**MDH2, Malate dehydrogenase, Canis lupus**

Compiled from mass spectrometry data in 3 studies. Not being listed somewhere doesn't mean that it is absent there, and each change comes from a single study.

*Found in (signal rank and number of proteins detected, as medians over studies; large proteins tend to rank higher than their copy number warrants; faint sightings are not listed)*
MDCK cells (Canis lupus familiaris with Influenza A virus) — #58 of 1300 (1 study)
SI-6 cells (Canis lupus familiaris with Influenza A virus) — #61 of 1300 (1 study)
mammary tumor — #320 of 2000 (1 study)

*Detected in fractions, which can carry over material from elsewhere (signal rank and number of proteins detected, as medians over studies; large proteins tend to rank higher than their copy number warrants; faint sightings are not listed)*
duodenum, mucus — #19 of 3300 (1 study)
jejunum, mucus — #24 of 3500 (1 study)
cecum, mucus — #33 of 2700 (1 study)
ileum, mucus — #48 of 3100 (1 study)
proximal colon, mucus — #62 of 3200 (1 study)
distal colon, mucus — #98 of 3600 (1 study)